Title: Proteins co-purifying with Halo-tagged SAP25 residues 1-200 from human HEK293T cells

SAP25 is a Sin3-associated protein that joins the Sin3-HDAC corepressor complex. A Halo-tagged fragment spanning residues 1-200 of SAP25 was transiently expressed in 293T cells and captured from whole-cell lysates, and bound proteins were identified by mass spectrometry. Halo tag alone, expressed and purified the same way, is the comparison.

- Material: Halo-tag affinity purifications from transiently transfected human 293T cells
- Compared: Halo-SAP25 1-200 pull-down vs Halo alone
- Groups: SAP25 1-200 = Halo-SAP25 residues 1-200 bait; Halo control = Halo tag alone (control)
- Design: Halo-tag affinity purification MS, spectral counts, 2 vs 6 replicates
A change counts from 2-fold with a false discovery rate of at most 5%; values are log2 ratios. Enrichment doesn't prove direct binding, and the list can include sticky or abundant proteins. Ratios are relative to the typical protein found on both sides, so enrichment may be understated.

Of 2215 proteins compared, 95 were enriched.

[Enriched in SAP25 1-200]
SKP1 (S-phase kinase-associated protein 1): +5.9, 2/2 agree; DNAJA2 (DnaJ homolog subfamily A member 2): +5.8, 2/2 agree; WDR6 (tRNA (34-2'-O)-methyltransferase regulator WDR6): +5.0, 2/2 agree; ALDH1B1 (Aldehyde dehydrogenase X, mitochondrial): +4.9, 2/2 agree; ALDH2 (Aldehyde dehydrogenase, mitochondrial): +4.2, 2/2 agree; PSMC4 (26S proteasome regulatory subunit 6B): +3.9, 2/2 agree.

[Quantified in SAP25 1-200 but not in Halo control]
SSBP1 (Single-stranded DNA-binding protein, mitochondrial): 2/2 replicates; SIN3A (Paired amphipathic helix protein Sin3a): 2/2 replicates; NP_001358001.1 (ubiquitin carboxyl-terminal hydrolase 11): 2/2 replicates; TIMM8A (Mitochondrial import inner membrane translocase subunit Tim8 A): 2/2 replicates; PYCR1 (Pyrroline-5-carboxylate reductase 1, mitochondrial): 2/2 replicates; TIMM8B (Mitochondrial import inner membrane translocase subunit Tim8 B): 2/2 replicates; DNAJA3 (DnaJ homolog subfamily A member 3, mitochondrial): 2/2 replicates; TIMM13 (Mitochondrial import inner membrane translocase subunit Tim13): 2/2 replicates; PFDN5 (Prefoldin subunit 5): 2/2 replicates; POLDIP2 (Polymerase delta-interacting protein 2): 2/2 replicates; FBXO3 (F-box only protein 3): 2/2 replicates; RPL3 (Large ribosomal subunit protein uL3): 2/2 replicates; VBP1 (Prefoldin subunit 3): 2/2 replicates; RBBP7 (Histone-binding protein RBBP7): 2/2 replicates; GRN (Progranulin): 2/2 replicates; UGGT1 (UDP-glucose:glycoprotein glucosyltransferase 1): 2/2 replicates; SEC16A (Protein transport protein Sec16A): 2/2 replicates; HDAC1 (Histone deacetylase 1): 2/2 replicates; OGT (UDP-N-acetylglucosamine--peptide N-acetylglucosaminyltransferase 110 kDa subunit): 2/2 replicates; PFDN2 (Prefoldin subunit 2): 2/2 replicates; CUL1 (Cullin-1): 2/2 replicates; PFDN6 (Prefoldin subunit 6): 2/2 replicates; PPP2R2A (Serine/threonine-protein phosphatase 2A 55 kDa regulatory subunit B alpha isoform): 2/2 replicates; MCM7 (DNA replication licensing factor MCM7): 2/2 replicates; H2AC18/H2AC20 (Histone H2A type 2-A): 2/2 replicates; RPL38 (Large ribosomal subunit protein eL38): 2/2 replicates; RPL10 (Large ribosomal subunit protein uL16): 2/2 replicates; SIN3B (Paired amphipathic helix protein Sin3b): 2/2 replicates; AIP (AH receptor-interacting protein): 2/2 replicates; HDAC2 (Histone deacetylase 2): 2/2 replicates.
SUDS3 (Sin3 histone deacetylase corepressor complex component SDS3): 2/2 replicates; NT5DC2 (5'-nucleotidase domain-containing protein 2): 2/2 replicates; DDB1 (DNA damage-binding protein 1): 2/2 replicates; TCAF1 (TRPM8 channel-associated factor 1): 2/2 replicates; SAP30 (Histone deacetylase complex subunit SAP30): 2/2 replicates; PRPS1 (Ribose-phosphate pyrophosphokinase 1): 2/2 replicates; BRMS1L (Breast cancer metastasis-suppressor 1-like protein): 2/2 replicates; HIGD1A (HIG1 domain family member 1A, mitochondrial): 2/2 replicates; ARID4B (AT-rich interactive domain-containing protein 4B): 2/2 replicates; SELENOF (Selenoprotein F): 2/2 replicates; SEC61A1 (Protein transport protein Sec61 subunit alpha isoform 1): 2/2 replicates; SAP130 (Histone deacetylase complex subunit SAP130): 2/2 replicates; PPP6C (Serine/threonine-protein phosphatase 6 catalytic subunit): 2/2 replicates; IRAK1 (Interleukin-1 receptor-associated kinase 1): 2/2 replicates; MRPL37 (Large ribosomal subunit protein mL37): 2/2 replicates; DNAJB6 (DnaJ homolog subfamily B member 6): 2/2 replicates; RPS7 (Small ribosomal subunit protein eS7): 2/2 replicates; HNRNPM (Heterogeneous nuclear ribonucleoprotein M): 2/2 replicates; NTPCR (Cancer-related nucleoside-triphosphatase): 2/2 replicates; TTC27 (Tetratricopeptide repeat protein 27): 2/2 replicates; VPS33A (Vacuolar protein sorting-associated protein 33A): 2/2 replicates; RPS27 (Small ribosomal subunit protein eS27): 2/2 replicates; YWHAQ (14-3-3 protein theta): 2/2 replicates; MMS19 (MMS19 nucleotide excision repair protein homolog): 2/2 replicates; SLC25A10 (Mitochondrial dicarboxylate carrier): 2/2 replicates; CHCHD4 (Mitochondrial intermembrane space import and assembly protein 40): 2/2 replicates; TNIP2 (TNFAIP3-interacting protein 2): 2/2 replicates; ARL1 (ADP-ribosylation factor-like protein 1): 2/2 replicates; UPF1 (Regulator of nonsense transcripts 1): 2/2 replicates; POLR2B (DNA-directed RNA polymerase II subunit RPB2): 2/2 replicates.
CTSB (Cathepsin B): 2/2 replicates; TBL3 (Transducin beta-like protein 3): 2/2 replicates; RBFOX2 (RNA binding protein fox-1 homolog 2): 2/2 replicates; SPTLC1 (Serine palmitoyltransferase 1): 2/2 replicates; NUBP2 (Cytosolic Fe-S cluster assembly factor NUBP2): 2/2 replicates; SF3B2 (Splicing factor 3B subunit 2): 2/2 replicates; SNRPE (Small nuclear ribonucleoprotein E): 2/2 replicates; NCSTN (Nicastrin): 2/2 replicates; METTL13 (eEF1A lysine and N-terminal methyltransferase): 2/2 replicates; DPM1 (Dolichol-phosphate mannosyltransferase subunit 1): 2/2 replicates; TTC28 (Tetratricopeptide repeat protein 28): 2/2 replicates; PFAS (Phosphoribosylformylglycinamidine synthase): 2/2 replicates; IGBP1 (Immunoglobulin-binding protein 1): 2/2 replicates; SORT1 (Sortilin): 2/2 replicates; ZNF503 (Zinc finger protein 503): 2/2 replicates; YWHAG (14-3-3 protein gamma): 2/2 replicates; FBL (rRNA 2'-O-methyltransferase fibrillarin): 2/2 replicates; AFG2B (ATPase family gene 2 protein homolog B): 2/2 replicates; ARAF (Serine/threonine-protein kinase A-Raf): 2/2 replicates; TARDBP (TAR DNA-binding protein 43): 2/2 replicates; MTHFD2 (Bifunctional methylenetetrahydrofolate dehydrogenase/cyclohydrolase, mitochondrial): 2/2 replicates; NUP160 (Nuclear pore complex protein Nup160): 2/2 replicates; MAPK1 (Mitogen-activated protein kinase 1): 2/2 replicates; USP7 (Ubiquitin carboxyl-terminal hydrolase 7): 2/2 replicates; SAP25 (Histone deacetylase complex subunit SAP25): 2/2 replicates; SDF2L1 (Stromal cell-derived factor 2-like protein 1): 2/2 replicates; MLLT11 (Protein AF1q): 2/2 replicates; DDX20 (Probable ATP-dependent RNA helicase DDX20): 2/2 replicates; IQSEC1 (IQ motif and SEC7 domain-containing protein 1): 2/2 replicates.

The Sin3 complex subunits SIN3A and SAP30 are recovered only with the bait. Other enriched proteins include the SKP1 and FBXO3 pair of a ubiquitin ligase, chaperones such as DNAJA2, and mitochondrial proteins such as ALDH2 and ALDH1B1, which may partly reflect binding to the overexpressed fusion.